**Tc00.1047053505843.24 (Succinate dehydrogenase, putative) in Trypanosoma cruzi**

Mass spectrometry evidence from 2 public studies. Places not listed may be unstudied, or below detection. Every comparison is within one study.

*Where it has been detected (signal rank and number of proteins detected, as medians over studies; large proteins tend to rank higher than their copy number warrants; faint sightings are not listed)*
  epimastigotes | no. 300 of 7500 (1 study)
  amastigotes | no. 410 of 4700 (1 study)
  trypomastigotes | no. 480 of 3400 (1 study)
  cultured cells (Trypanosoma cruzi with Rattus norvegicus) | no. 500 of 3100 (1 study)
  cultured cells | no. 1200 of 3200 (1 study)

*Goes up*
  metacyclic trypomastigotes vs epimastigotes [Trypanosoma cruzi Sylvio X10 metacyclic trypomastigotes purified from culture vs Trypanosoma cruzi Sylvio X10 epimastigotes from axenic culture]: 2.3× (n=4)
  amastigotes vs epimastigotes [Trypanosoma cruzi Sylvio X10 amastigotes purified from infected H9-C2 cardiomyocyte cultures vs Trypanosoma cruzi Sylvio X10 epimastigotes from axenic culture]: 2.6× (n=4)
  cell-derived trypomastigotes vs epimastigotes [Trypanosoma cruzi Sylvio X10 cell culture-derived trypomastigotes from infected H9-C2 cardiomyocyte cultures vs Trypanosoma cruzi Sylvio X10 epimastigotes from axenic culture]: 2.4× (n=4)